== HDHD2 Haloacid dehalogenase-like hydrolase domain-containing protein 2, Sus scrofa ==

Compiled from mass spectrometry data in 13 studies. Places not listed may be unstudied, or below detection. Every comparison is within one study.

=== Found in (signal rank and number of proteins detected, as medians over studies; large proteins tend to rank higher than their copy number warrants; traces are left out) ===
* cerebral cortex — no. 730 of 4600 (1 study)
* left atrium — no. 970 of 5200 (1 study)
* left ventricle — no. 1000 of 5000 (1 study)
* right ventricle — no. 1100 of 5000 (1 study)
* right atrium — no. 1300 of 5200 (1 study)
* caudate nucleus — no. 1300 of 5100 (1 study)
* pancreas — no. 1700 of 6500 (2 studies, 1600 to 1700)
* lung — no. 1600 of 6100 (1 study)
* sperm — no. 960 of 1700 (1 study)
* longissimus dorsi muscle — no. 1800 of 5100 (1 study)
* kidney — no. 1500 of 3300 (1 study)
* sperm — no. 1200 of 1800 (1 study)
* pituitary gland — no. 2200 of 6400 (1 study)
* heart left ventricle — no. 2000 of 3500 (1 study)
* pancreatic ductal organoids — no. 3400 of 8300 (1 study)
* liver — no. 3600 of 5600 (1 study)